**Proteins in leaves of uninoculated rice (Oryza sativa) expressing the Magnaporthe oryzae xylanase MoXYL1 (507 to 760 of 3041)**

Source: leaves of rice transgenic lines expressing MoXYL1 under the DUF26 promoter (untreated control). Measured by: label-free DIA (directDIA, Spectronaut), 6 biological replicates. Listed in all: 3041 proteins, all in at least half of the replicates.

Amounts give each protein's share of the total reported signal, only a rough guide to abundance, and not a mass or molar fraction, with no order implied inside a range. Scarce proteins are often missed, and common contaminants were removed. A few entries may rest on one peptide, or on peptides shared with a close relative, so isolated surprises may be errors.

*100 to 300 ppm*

| symbol | protein |
| --- | --- |
| 4CL4 | 4-coumarate--CoA ligase 4 |
| 4CLL4 | 4-coumarate--CoA ligase-like 4 |
| 60SP0 | Large ribosomal subunit protein uL10 |
| ACA10 | Calcium-transporting ATPase 10, plasma membrane-type |
| ACLA-3 | ATP-citrate synthase alpha chain protein 3 |
| AGO4B | Protein argonaute 4B |
| ALDH5F1 | Succinate-semialdehyde dehydrogenase, mitochondrial |
| AOC | Allene oxide cyclase, chloroplastic |
| ARG1 | Arginase 1, mitochondrial |
| ASMT2 | Acetylserotonin O-methyltransferase 2 |
| ATPB | ATP synthase subunit beta, mitochondrial |
| BGLU13 | Beta-glucosidase 13 |
| BGLU27 | Beta-glucosidase 27 |
| BGLU5 | Beta-glucosidase 5 |
| BGLU8 | Beta-glucosidase 8 |
| C4HL | Trans-cinnamate 4-monooxygenase |
| CBP31 | Serine carboxypeptidase-like |
| CESA1 | Probable cellulose synthase A catalytic subunit 1 [UDP-forming] |
| CESA11/CSLF4/CSLF7 | Putative cellulose synthase A catalytic subunit 11 [UDP-forming] |
| CGT | UDP-glycosyltransferase CGT |
| CHLD | Magnesium-chelatase subunit ChlD, chloroplastic |
| CHLH | Magnesium-chelatase subunit ChlH, chloroplastic |
| CLA1 | 1-deoxy-D-xylulose-5-phosphate synthase 1, chloroplastic |
| CPK15 | Calcium-dependent protein kinase 15 |
| CPK19 | Calcium-dependent protein kinase 19 |
| CPK20 | Calcium-dependent protein kinase 20 |
| CYN | Cyanate hydratase |
| CYP74A1 | Allene oxide synthase 1, chloroplastic |
| D2HGDH | Probable D-2-hydroxyglutarate dehydrogenase, mitochondrial |
| DAPF | Diaminopimelate epimerase, chloroplastic |
| DBB1 | DNA damage-binding protein 1 |
| DCD1 | D-cysteine desulfhydrase 1, mitochondrial |
| DJA7A | Chaperone protein dnaJ A7A, chloroplastic |
| EGY2 | Probable zinc metalloprotease EGY2, chloroplastic |
| EIF4A3A/EIF4A3B | Eukaryotic initiation factor 4A-III homolog A |
| EXPB2 | Expansin-B2 |
| FLO7 | 2-oxoadipate dioxygenase/decarboxylase, chloroplastic/amyloplastic |
| GDH2 | Glutamate dehydrogenase 2, mitochondrial |
| GF14C | 14-3-3-like protein GF14-C |
| GSH1-1/GSH1-2 | Glutamate--cysteine ligase A, chloroplastic |
| HEMB | Delta-aminolevulinic acid dehydratase, chloroplastic |
| HOS59 | Homeobox protein knotted-1-like 11 |
| ILL1 | IAA-amino acid hydrolase ILR1-like 1 |
| IRL4 | Plant intracellular Ras-group-related LRR protein 4 |
| ISPE | 4-diphosphocytidyl-2-C-methyl-D-erythritol kinase, chloroplastic |
| LOC_Os03g02150 | AP-2 complex subunit alpha |
| LOC_Os03g02260 | 70 kDa heat shock protein |
| LOC_Os03g02380 | Molybdate-anion transporter |
| LOC_Os03g04050 | non-specific serine/threonine protein kinase |
| LOC_Os03g04260 | glutathione transferase |
| LOC_Os03g04470 | Expressed protein |
| LOC_Os03g04970 | Chaperonin |
| LOC_Os03g05730 | Cell division cycle protein 48, putative, expressed |
| LOC_Os03g07570 | alanine--glyoxylate transaminase |
| LOC_Os03g09900 | Cytochrome b561 and DOMON domain-containing protein |
| LOC_Os03g13380 | Transmembrane 9 superfamily member |
| LOC_Os03g13730 | Translocase of chloroplast 34, putative, expressed |
| LOC_Os03g14990 | Chorismate synthase |
| LOC_Os03g17000 | UDP-glucose 4,6-dehydratase |
| LOC_Os03g17310 | P-type Ca(2+) transporter |
| LOC_Os03g17600 | Os03g0284600 protein |
| LOC_Os03g18510 | Eukaryotic translation initiation factor 2 alpha subunit family protein, expressed |
| LOC_Os03g18590 | Malonyl CoA-acyl carrier protein transacylase containing protein, expressed |
| LOC_Os03g19510 | ATP-dependent Clp protease proteolytic subunit |
| LOC_Os03g19760 | HAD-superfamily hydrolase, subfamily IA, variant 3 containing protein, expressed |
| LOC_Os03g19930 | Adenylosuccinate lyase |
| LOC_Os03g20300 | Glucose-6-phosphate 1-dehydrogenase |
| LOC_Os03g21950 | fumarate hydratase |
| LOC_Os03g21990 | Os03g0339100 protein |
| LOC_Os03g22730 | Nucleolar protein 58 |
| LOC_Os03g23030 | Aberrant pollen transmission 1, putative, expressed |
| LOC_Os03g23950 | Beta-adaptin-like protein |
| LOC_Os03g24020 | Large ribosomal subunit protein uL6c |
| LOC_Os03g24460 | Branched-chain amino acid aminotransferase, putative, expressed |
| LOC_Os03g24860 | Os03g0363500 protein |
| LOC_Os03g27320 | Transthyretin family protein, expressed |
| LOC_Os03g27980 | glucan endo-1,3-beta-D-glucosidase |
| LOC_Os03g29180 | Ubiquinone biosynthesis protein |
| LOC_Os03g40920 | Expressed protein |
| LOC_Os03g44500 | Serine/threonine-protein phosphatase |
| LOC_Os03g45320 | 3-isopropylmalate dehydrogenase |
| LOC_Os03g45390 | glucan endo-1,3-beta-D-glucosidase |
| LOC_Os03g46340 | Os03g0666200 protein |
| LOC_Os03g48080 | CHCH domain containing protein, expressed |
| LOC_Os03g49770 | Oxysterol-binding protein, expressed |
| LOC_Os03g50010 | Chloroplast outer membrane translocon subunit, putative, expressed |
| LOC_Os03g51240 | glucan endo-1,3-beta-D-glucosidase |
| LOC_Os03g51950 | Expressed protein |
| LOC_Os03g52010 | Lecithin:cholesterol acyltransferase family protein, expressed |
| LOC_Os03g53950 | Strictosidine synthase family protein, expressed |
| LOC_Os03g55164 | WRKY DNA binding domain containing protein, expressed |
| LOC_Os03g56310 | HAD superfamily hydrolase, 5'-Nucleotidase containing protein, expressed |
| LOC_Os03g56800 | Inosine-5'-monophosphate dehydrogenase |
| LOC_Os03g56840 | Obg-like ATPase 1 |
| LOC_Os03g57420 | ML domain protein, putative, expressed |
| LOC_Os03g58530 | ES43, putative, expressed |
| LOC_Os03g58840 | Os03g0803000 protein |
| LOC_Os03g59300 | Expressed protein |
| LOC_Os03g59310 | 40S ribosomal protein S2, putative, expressed |
| LOC_Os03g59590 | Mitochondrial Rho GTPase |
| LOC_Os03g60100 | Large ribosomal subunit protein bL17c |
| LOC_Os03g60530 | Ras-related protein ARA-3, putative, expressed |
| LOC_Os03g60550 | NEDD8-activating enzyme E1 regulatory subunit |
| LOC_Os03g60740 | Expressed protein |
| LOC_Os03g62850 | 4-coumarate--CoA ligase |
| LOC_Os03g64400 | Expressed protein |
| LOC_Os09g27210 | phospholipid:diacylglycerol acyltransferase |
| LOC_Os10g06130 | Os10g0151800 protein |
| LOC_Os10g06720 | Aldose 1-epimerase family protein, expressed |
| LOC_Os10g07229 | Alcohol dehydrogenase 2, putative, expressed |
| LOC_Os10g10500 | V-type proton ATPase subunit a |
| LOC_Os10g10990 | Transcription initiation factor IIF subunit alpha |
| LOC_Os10g25780 | Delta(24)-sterol reductase |
| LOC_Os10g31780 | NAD dependent epimerase/dehydratase family protein, expressed |
| LOC_Os10g31820 | Glutamine synthetase, putative, expressed |
| LOC_Os10g33230 | Os10g0470900 protein |
| LOC_Os10g33680 | EF hand family protein, expressed |
| LOC_Os10g35250 | Hydroxyproline-rich glycoprotein family protein, putative, expressed |
| LOC_Os10g35960 | Malic enzyme |
| LOC_Os10g36760 | Os10g0511400 protein |
| LOC_Os10g38489 | glutathione transferase |
| LOC_Os10g39100 | Os10g0535800 protein |
| LOC_Os10g41440 | KH domain-containing protein, putative, expressed |
| LOC_Os10g41930 | Haloacid dehalogenase-like hydrolase family protein, putative, expressed |
| LOC_Os10g42100 | Pyruvate kinase |
| LOC_Os11g01154 | enoyl-[acyl-carrier-protein] reductase |
| LOC_Os11g02630 | Expressed protein |
| LOC_Os11g03390 | FHA domain containing protein, expressed |
| LOC_Os11g03470 | Homoserine dehydrogenase |
| LOC_Os11g03730 | non-reducing end alpha-L-arabinofuranosidase |
| LOC_Os11g04670 | 2-isopropylmalate synthase |
| LOC_Os11g06390 | Actin |
| LOC_Os11g06760 | Expressed protein |
| LOC_Os11g08300 | Aldehyde dehydrogenase |
| LOC_Os11g10520 | Alcohol dehydrogenase 2, putative, expressed |
| LOC_Os11g10750 | Carboxypeptidase |
| LOC_Os11g16320 | ER membrane protein complex subunit 10 |
| LOC_Os11g21990 | Expressed protein |
| LOC_Os11g24510 | Carboxypeptidase |
| LOC_Os11g24560 | Protein transport protein SEC23 |
| LOC_Os11g25260 | GDA1/CD39 family protein, expressed |
| LOC_Os11g29190 | Small ribosomal subunit protein uS7c |
| LOC_Os11g31530 | BRASSINOSTEROID INSENSITIVE 1-associated receptor kinase 1, putative |
| LOC_Os11g31540 | BRASSINOSTEROID INSENSITIVE 1-associated receptor kinase 1, putative, expressed |
| LOC_Os11g35710 | Cycloartenol synthase, putative, expressed |
| LOC_Os11g38900 | Os11g0602200 protein |
| LOC_Os11g43250 | Leucine Rich Repeat family protein, expressed |
| LOC_Os11g43600 | Os11g0657100 protein |
| LOC_Os11g47820 | Glucan endo-1,3-beta-glucosidase, putative, expressed |
| LOC_Os11g48110 | Phenylalanine ammonia-lyase |
| LOC_Os12g01260 | Sec61beta family protein, expressed |
| LOC_Os12g01520 | E1 ubiquitin-activating enzyme |
| LOC_Os12g07580 | Dirigent protein |
| LOC_Os12g07740 | protein-synthesizing GTPase |
| LOC_Os12g08170 | Dihydrolipoamide acetyltransferase component of pyruvate dehydrogenase complex |
| LOC_Os12g10730 | glutathione transferase |
| LOC_Os12g10784 | 3-deoxy-8-phosphooctulonate synthase |
| LOC_Os12g12370 | Outer envelope protein, putative, expressed |
| LOC_Os12g13390 | Aspartyl aminopeptidase, putative, expressed |
| LOC_Os12g18630 | Expressed protein |
| LOC_Os12g32280 | SWIB/MDM2 domain containing protein, expressed |
| LOC_Os12g32760 | Os12g0512100 protein |
| LOC_Os12g34524 | Peroxidase |
| LOC_Os12g34860 | phenylalanine--tRNA ligase |
| LOC_Os12g34890 | Acyl carrier protein |
| LOC_Os12g35580 | Riboflavin synthase |
| LOC_Os12g36640 | Fiber protein Fb19, putative, expressed |
| LOC_Os12g36850 | Os12g0555200 protein |
| LOC_Os12g36880 | Os12g0555500 protein |
| LOC_Os12g38170 | Os12g0569500 protein |
| LOC_Os12g42550 | Methyl-CpG binding domain containing protein, expressed |
| LOC_Os12g43440 | Os12g0630100 protein |
| LOC_Os12g43450 | Os12g0630200 protein |
| MCCA | Methylcrotonoyl-CoA carboxylase subunit alpha, mitochondrial |
| MPK1 | Mitogen-activated protein kinase 1 |
| MSRB1 | Peptide methionine sulfoxide reductase B1, chloroplastic |
| MST4 | Sugar transport protein MST4 |
| NFYB2 | Nuclear transcription factor Y subunit B-2 |
| NIA1 | Nitrate reductase [NADH] 1 |
| OAT | Ornithine aminotransferase, mitochondrial |
| Os01g0164600 | Probable protein phosphatase 2C 1 |
| Os01g0290100 | Putative L-cysteine desulfhydrase 1 |
| Os01g0377700 | NPL4-like protein |
| Os01g0622300 | Uroporphyrinogen decarboxylase 1, chloroplastic |
| Os01g0681900 | Glutamate synthase 1 [NADH], chloroplastic |
| Os01g0710700 | Phospholipase A1-II 5 |
| Os01g0866200/H3 | Histone H3.2 |
| Os01g0962400 | Ubiquitin-fold modifier 1 |
| Os02g0209000 | Putative coatomer subunit beta'-3 |
| Os02g0564100 | PHD finger protein ALFIN-LIKE 7 |
| Os02g0739600 | Pyruvate dehydrogenase E1 component subunit alpha-1, mitochondrial |
| Os03g0216600 | Probable glucan 1,3-alpha-glucosidase |
| Os03g0227000 | Coatomer subunit gamma-1 |
| Os03g0255100 | Beta-galactosidase 6 |
| Os03g0586800 | Lysine--tRNA ligase |
| Os03g0610650 | Serpin-ZXA |
| Os03g0617900 | Probable N-acetyl-gamma-glutamyl-phosphate reductase, chloroplastic |
| Os03g0645100 | Pyruvate dehydrogenase E1 component subunit beta-4, chloroplastic |
| Os03g0711500 | Coatomer subunit alpha-2 |
| Os03g0790900 | Probable aldehyde oxidase 2 |
| Os03g0800700 | Thioredoxin H2-2 |
| Os04g0659500 | Probable protein phosphatase 2C 45 |
| Os04g0665700 | Zinc finger CCCH domain-containing protein 31 |
| Os05g0155601 | Importin subunit alpha-1b |
| Os06g0571400 | Elongation factor 1-gamma 3 |
| Os07g0555200 | Eukaryotic translation initiation factor 4G |
| Os08g0192900 | Nucleolin 1 |
| Os08g0231400 | Germin-like protein 8-12 |
| Os08g0359500 | Uncharacterized protein Os08g0359500 |
| Os08g0398700 | Aminopeptidase M1-B |
| Os09g0127800 | Coatomer subunit alpha-3 |
| Os11g0174000 | Coatomer subunit beta-1 |
| Os11g0472000 | Zinc finger CCCH domain-containing protein 63 |
| OST1A | Dolichyl-diphosphooligosaccharide--protein glycosyltransferase subunit 1A |
| P5CS1 | Delta-1-pyrroline-5-carboxylate synthase 1 |
| PAE1 | Proteasome subunit alpha type-5 |
| PAF1 | Proteasome subunit alpha type-1 |
| PDIL5-2 | Protein disulfide isomerase-like 5-2 |
| PHOT2 | Phototropin-2 |
| PHT1-1 | Inorganic phosphate transporter 1-1 |
| POLD1 | DNA polymerase delta catalytic subunit |
| PP2A1 | Serine/threonine-protein phosphatase PP2A-1 catalytic subunit |
| PRX74 | Peroxidase 1 |
| PRXIIE-1 | Peroxiredoxin-2E-1, chloroplastic |
| R40G2 | Ricin B-like lectin R40G2 |
| RACK1B | Small ribosomal subunit protein RACK1y |
| RBP-L | RNA-binding protein L |
| RBP-P | RNA-binding protein P |
| RCS1 | Cysteine synthase |
| RINO1 | Inositol-3-phosphate synthase 1 |
| ROMT-17 | Tricin synthase 2 |
| RPL5 | Large ribosomal subunit protein uL5c |
| RPN10 | 26S proteasome non-ATPase regulatory subunit 4 homolog |
| RPS10-1/RPS10-2 | Small ribosomal subunit protein eS10z |
| RSZ23 | Serine/arginine-rich splicing factor RSZ23 |
| RUB2/RUB1 | Ubiquitin-NEDD8-like protein RUB2 |
| SBE1 | 1,4-alpha-glucan-branching enzyme, chloroplastic/amyloplastic |
| SDH2-1 | Succinate dehydrogenase [ubiquinone] iron-sulfur subunit 1, mitochondrial |
| SECY | Preprotein translocase subunit SECY, chloroplastic |
| SPP1 | Probable sucrose-phosphatase 1 |
| SSII-2 | Soluble starch synthase 2-2, chloroplastic/amyloplastic |
| STT3A | Dolichyl-diphosphooligosaccharide--protein glycosyltransferase subunit STT3A |
| SUS5 | Sucrose synthase 5 |
| TBP2 | 26S proteasome regulatory subunit 4 homolog |
| TIC62 | Protein TIC 62, chloroplastic |
| TIF3K1 | Eukaryotic translation initiation factor 3 subunit K |
| TIFY3 | Protein TIFY 3 |
| TPR1 | Protein TPR1 |
| TPR3 | Protein TPR3 |
| TUBB2 | Tubulin beta-2 chain |
| UMPS2 | Uridine 5'-monophosphate synthase |
| VTE1 | Probable tocopherol cyclase, chloroplastic |
| XTH8 | Xyloglucan endotransglycosylase/hydrolase protein 8 |
| YCHF1 | Obg-like ATPase 1 |